# PF3D7_0614000 Thiamine-phosphate synthase, putative, Plasmodium falciparum [C6KSY2]

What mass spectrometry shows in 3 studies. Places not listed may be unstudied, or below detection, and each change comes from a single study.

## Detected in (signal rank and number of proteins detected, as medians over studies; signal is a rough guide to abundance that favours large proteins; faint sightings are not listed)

asexual blood stage (Plasmodium falciparum with Homo sapiens); no. 1900 of 5900 (1 study)
cultured cells; no. 2400 of 3900 (2 studies, 2400 to 2500)
gametocytes; no. 3200 of 4700 (1 study)

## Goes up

Plasmodium falciparum gametocytes in cultured human red blood cells; GD1 knockout vs wild type, day 5: 1.5× (n=5)